# SUT2 (Sucrose transport protein SUT2), Oryza sativa

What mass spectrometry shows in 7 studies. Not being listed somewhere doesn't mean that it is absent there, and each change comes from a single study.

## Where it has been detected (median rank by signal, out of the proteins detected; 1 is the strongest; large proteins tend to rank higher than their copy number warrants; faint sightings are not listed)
- leaf (Oryza sativa with Magnaporthe oryzae); no. 740 of 2300 (1 study)
- shoot; no. 1600 of 4300 (1 study)
- shoot (Oryza sativa with Rhizoctonia solani); no. 1600 of 4300 (1 study)
- leaf; no. 3000 of 6200 (5 studies, 430 to 4000)
- seed; no. 4000 of 6000 (1 study)

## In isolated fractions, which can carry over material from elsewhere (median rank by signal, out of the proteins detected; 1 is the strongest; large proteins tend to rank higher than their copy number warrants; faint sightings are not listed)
- shoot, extracellular vesicles; no. 940 of 3900 (1 study)
- shoot, extracellular vesicles (Oryza sativa with Rhizoctonia solani); no. 870 of 3300 (1 study)

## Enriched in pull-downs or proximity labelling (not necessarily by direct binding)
- pull-down from GPX1-overexpressing line vs wild type — pull-downs from native extracts of 2-week-old rice seedlings — 4.2x (n=3)

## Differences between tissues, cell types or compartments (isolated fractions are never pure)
- seed vs leaf — Oryza sativa — 1.9x lower (n=3)